**Chlamydomonas reinhardtii CHLRE_02g076550v5, Uncharacterized protein**

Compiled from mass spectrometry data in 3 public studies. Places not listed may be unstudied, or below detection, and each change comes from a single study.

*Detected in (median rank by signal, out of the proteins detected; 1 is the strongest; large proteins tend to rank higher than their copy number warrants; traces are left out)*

  cultured cells; no. 7400 of 11000 (1 study)

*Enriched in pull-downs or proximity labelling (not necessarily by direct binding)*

  anti-HA pull-downs from Chlamydomonas reinhardtii cells | HA-tagged uL5 pull-down (chloramphenicol) vs untagged control pull-down | quantified only in uL5 chloramphenicol (n=3)
  anti-HA pull-downs of plastid ribosomes (uL5c-HA) from Chlamydomonas reinhardtii CC-1690 cells vs anti-HA pull-downs from Chlamydomonas reinhardtii CC-1690 cells without HA-tagged protein | uL5c-HA pull-down vs untagged control, both at 25 °C | quantified only in L5-HA 25C (n=3)